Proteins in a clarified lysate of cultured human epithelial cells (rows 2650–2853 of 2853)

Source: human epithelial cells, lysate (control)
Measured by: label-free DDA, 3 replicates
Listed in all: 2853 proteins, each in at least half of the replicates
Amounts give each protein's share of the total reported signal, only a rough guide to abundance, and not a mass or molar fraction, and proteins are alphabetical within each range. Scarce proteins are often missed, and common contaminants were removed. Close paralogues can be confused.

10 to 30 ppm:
ABRAXAS2 – BRISC complex subunit Abraxas 2
ACTR10 – Actin-related protein 10
ACYP1 – Acylphosphatase-1
ADAM15 – Disintegrin and metalloproteinase domain-containing protein 15
ADO – 2-aminoethanethiol dioxygenase
AFDN – Afadin
ALDH16A1 – Aldehyde dehydrogenase family 16 member A1
ALKBH5 – RNA demethylase ALKBH5
ANAPC7 – Anaphase-promoting complex subunit 7
ANGEL2 – Protein angel homolog 2
APLP2 – Amyloid beta precursor like protein 2
ARL1 – ADP-ribosylation factor-like protein 1
ARMC10 – Armadillo repeat-containing protein 10
ASB6 – Ankyrin repeat and SOCS box protein 6
ASCC2 – Activating signal cointegrator 1 complex subunit 2
ATAD1 – Outer mitochondrial transmembrane helix translocase
ATP1B1 – Sodium/potassium-transporting ATPase subunit beta-1
AURKB – Aurora kinase B
BABAM2 – BRISC and BRCA1-A complex member 2
BAX – Apoptosis regulator BAX
BCKDHB – 2-oxoisovalerate dehydrogenase subunit beta, mitochondrial
BRCC3 – Lys-63-specific deubiquitinase BRCC36
CASP3 – Caspase-3
CASP8 – Caspase-8
CBX1 – Chromobox protein homolog 1
CDK11B/CDK11A – Cyclin-dependent kinase 11B
CDK12 – Cyclin-dependent kinase 12
CDK5RAP3 – CDK5 regulatory subunit-associated protein 3
CDKN2AIP – CDKN2A-interacting protein
CELF1/CELF2 – CUGBP Elav-like family member 1
CHAF1B – Chromatin assembly factor 1 subunit B
CHST14 – Carbohydrate sulfotransferase 14
CIAO2A – Cytosolic iron-sulfur assembly component 2A
CISD3 – CDGSH iron-sulfur domain-containing protein 3, mitochondrial
CORO1A – Coronin-1A
CRNKL1 – Crooked neck-like protein 1
CSNK1E – Casein kinase I isoform epsilon
CSRP2 – Cysteine and glycine-rich protein 2
CTU1 – Cytoplasmic tRNA 2-thiolation protein 1
CTU2 – Cytoplasmic tRNA 2-thiolation protein 2
CWF19L1 – CWF19-like protein 1
CXorf38 – Uncharacterized protein CXorf38
CYB5R1 – NADH-cytochrome b5 reductase 1
DCAF13 – DDB1- and CUL4-associated factor 13
DCAF8 – DDB1- and CUL4-associated factor 8
DCK – Deoxycytidine kinase
DDX10 – Probable ATP-dependent RNA helicase DDX10
DDX41 – Probable ATP-dependent RNA helicase DDX41
DIMT1 – Dimethyladenosine transferase
DNAJB12 – DnaJ homolog subfamily B member 12
DRAP1 – Dr1-associated corepressor
EARS2 – Nondiscriminating glutamyl-tRNA synthetase EARS2, mitochondrial
ECE1 – Endothelin-converting enzyme 1
EEFSEC – Selenocysteine-specific elongation factor
EIPR1 – EARP and GARP complex-interacting protein 1
ELP3 – Elongator complex protein 3
EPS15 – Epidermal growth factor receptor substrate 15
ERAL1 – GTPase Era, mitochondrial
EXOC3 – Exocyst complex component 3
FANCD2 – Fanconi anemia group D2 protein
FBP1 – Fructose-1,6-bisphosphatase 1
FERMT1 – Fermitin family homolog 1
FMNL2 – Formin-like protein 2
GET4 – Golgi to ER traffic protein 4 homolog
GFER – FAD-linked sulfhydryl oxidase ALR
GINS3 – DNA replication complex GINS protein PSF3
GMDS – GDP-mannose 4,6 dehydratase
GOLGA4 – Golgin subfamily A member 4
GPC1 – Glypican-1
GPD1L – Glycerol-3-phosphate dehydrogenase 1-like protein
GRB10 – Growth factor receptor-bound protein 10
GTF3C4 – General transcription factor 3C polypeptide 4
GTPBP1 – GTP-binding protein 1
GTPBP10 – GTP-binding protein 10
GYG1 – Glycogenin-1
HIP1R – Huntingtin-interacting protein 1-related protein
HNRNPLL – Heterogeneous nuclear ribonucleoprotein L-like
IGFBP2 – Insulin-like growth factor-binding protein 2
INPPL1 – Phosphatidylinositol 3,4,5-trisphosphate 5-phosphatase 2
ITCH – E3 ubiquitin-protein ligase Itchy homolog
JPT2 – Jupiter microtubule associated homolog 2
KYNU – Kynureninase
LLGL1 – Lethal(2) giant larvae protein homolog 1
LNPEP – Leucyl-cystinyl aminopeptidase
LUZP1 – Leucine zipper protein 1
LYN/HCK – Tyrosine-protein kinase Lyn
MB – Myoglobin
MED14 – Mediator of RNA polymerase II transcription subunit 14
MGAT2 – Alpha-1,6-mannosyl-glycoprotein 2-beta-N-acetylglucosaminyltransferase
MICAL3 – [F-actin]-monooxygenase MICAL3
MKLN1 – Muskelin
MMTAG2 – Multiple myeloma tumor-associated protein 2
MRI1 – Methylthioribose-1-phosphate isomerase
MRPL32 – Large ribosomal subunit protein bL32m
MRPL33 – Large ribosomal subunit protein bL33m
MRPS12 – Small ribosomal subunit protein uS12m
MRPS26 – Small ribosomal subunit protein mS26
MYADM – Myeloid-associated differentiation marker
MYLK – Myosin light chain kinase, smooth muscle
NAGA – Alpha-N-acetylgalactosaminidase
NCBP3 – Nuclear cap-binding protein subunit 3
NCOR1 – Nuclear receptor corepressor 1
NDUFA7 – NADH dehydrogenase [ubiquinone] 1 alpha subcomplex subunit 7
NDUFS5 – NADH dehydrogenase [ubiquinone] iron-sulfur protein 5
NEDD4L – E3 ubiquitin-protein ligase NEDD4-like
NELFE – Negative elongation factor E
NEMF – Ribosome quality control complex subunit NEMF
NHERF2 – Na(+)/H(+) exchange regulatory cofactor NHE-RF2
NIPBL – Nipped-B-like protein
NNT – NAD(P) transhydrogenase, mitochondrial
NUP153 – Nuclear pore complex protein Nup153
NUP54 – Nucleoporin p54
ORC5 – Origin recognition complex subunit 5
PACSIN3 – Protein kinase C and casein kinase substrate in neurons protein 3
PAF1 – RNA polymerase II-associated factor 1 homolog
PCLAF – PCNA-associated factor
PCM1 – Pericentriolar material 1 protein
PDIA5 – Protein disulfide-isomerase A5
PDXP – Chronophin
PELO – Protein pelota homolog
PEX11B – Peroxisomal membrane protein 11B
PEX14 – Peroxisomal membrane protein PEX14
PHLDB2 – Pleckstrin homology-like domain family B member 2
PKN1 – Serine/threonine-protein kinase N1
PLCG1 – 1-phosphatidylinositol 4,5-bisphosphate phosphodiesterase gamma-1
PLPBP – Pyridoxal phosphate homeostasis protein
PM20D2 – Xaa-Arg dipeptidase
POGLUT3 – Protein O-glucosyltransferase 3
POP4 – Ribonuclease P protein subunit p29
PPAT – Amidophosphoribosyltransferase
PPHLN1 – Periphilin-1
PPP1R18 – Phostensin
PPWD1 – Peptidylprolyl isomerase domain and WD repeat-containing protein 1
PRCP – Lysosomal Pro-X carboxypeptidase
PREB – Guanine nucleotide-exchange factor SEC12
PSMG2 – Proteasome assembly chaperone 2
PUM1 – Pumilio homolog 1
PUM2 – Pumilio homolog 2
PYM1 – Partner of Y14 and mago
QKI – KH domain-containing RNA-binding protein QKI
RAB9A – Ras-related protein Rab-9A
RABGEF1 – Rab5 GDP/GTP exchange factor
RASAL2 – Ras GTPase-activating protein nGAP
RBM19 – Probable RNA-binding protein 19
RBM22 – Pre-mRNA-splicing factor RBM22
RBM6 – RNA-binding protein 6
RCC1L – RCC1-like G exchanging factor-like protein
REPIN1 – DNA-binding protein REPIN1
RHEB – GTP-binding protein Rheb
RIF1 – Telomere-associated protein RIF1
RIMOC1 – RAB7A-interacting MON1-CCZ1 complex subunit 1
RPAP3 – RNA polymerase II-associated protein 3
RTF1 – RNA polymerase-associated protein RTF1 homolog
RTL8C/RTL8A/RTL8B – Retrotransposon Gag-like protein 8C
SCP2 – Sterol carrier protein 2
SEC24B – Protein transport protein Sec24B
SEL1L – Protein sel-1 homolog 1
SELENOF – Selenoprotein F
SEPTIN8 – Septin-8
SF3B5 – Splicing factor 3B subunit 5
SH2D4A – SH2 domain-containing protein 4A
SHC1 – SHC-transforming protein 1
SIRPA – Tyrosine-protein phosphatase non-receptor type substrate 1
SLAIN2 – SLAIN motif-containing protein 2
SLC4A2 – Anion exchange protein 2
SMAP2 – Stromal membrane-associated protein 2
SMG9 – Nonsense-mediated mRNA decay factor SMG9
SMNDC1 – Survival of motor neuron-related-splicing factor 30
SNAP23 – Synaptosomal-associated protein 23
SNX24 – Sorting nexin-24
SON – Protein SON
SPOUT1 – 28S rRNA (uridine-N(3))-methyltransferase
SUPT5H – Transcription elongation factor SPT5
TAF7 – Transcription initiation factor TFIID subunit 7
TBC1D13 – TBC1 domain family member 13
TBC1D24 – TBC1 domain family member 24
TIMELESS – Protein timeless homolog
TIMM21 – Mitochondrial import inner membrane translocase subunit Tim21
TMED5 – Transmembrane emp24 domain-containing protein 5
TMEM165 – Putative divalent cation/proton antiporter TMEM165
TMEM167A – Protein kish-A
TOX4 – TOX high mobility group box family member 4
TRABD – TraB domain-containing protein
TRAFD1 – TRAF-type zinc finger domain-containing protein 1
TRIM65 – E3 ubiquitin-protein ligase TRIM65
TSSC4 – U5 small nuclear ribonucleoprotein TSSC4
TUBGCP2 – Gamma-tubulin complex component 2
UBE2T – Ubiquitin-conjugating enzyme E2 T
UNC119B – Protein unc-119 homolog B
UNG – Uracil-DNA glycosylase
VCPIP1 – Deubiquitinating protein VCPIP1
VNN1 – Pantetheinase
WDR70 – WD repeat-containing protein 70
ZC3H11A – Zinc finger CCCH domain-containing protein 11A
ZC3HC1 – Zinc finger C3HC-type protein 1
ZFAND1 – AN1-type zinc finger protein 1
ZNF330 – Zinc finger protein 330
ZNF593 – Zinc finger protein 593

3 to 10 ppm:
CC2D1A – Coiled-coil and C2 domain-containing protein 1A
GNAI1 – Guanine nucleotide-binding protein G(i) subunit alpha-1
LSR – Lipolysis-stimulated lipoprotein receptor
NEU1 – Sialidase-1
SUMF1 – Formylglycine-generating enzyme
TRAPPC4 – Trafficking protein particle complex subunit 4